Chlamydomonas reinhardtii Chlorophyll a-b binding protein, chloroplastic (LhcII-4)

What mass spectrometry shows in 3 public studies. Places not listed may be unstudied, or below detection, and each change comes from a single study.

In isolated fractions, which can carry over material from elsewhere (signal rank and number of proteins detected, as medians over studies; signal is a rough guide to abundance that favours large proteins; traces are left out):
chloroplasts, thylakoid membranes — #5 of 380 (1 study)
cultured cells, thylakoids — #34 of 2200 (1 study)
thylakoids, BN-PAGE gel region — #39 of 820 (1 study)
cultured cells, membranes — #180 of 1800 (1 study)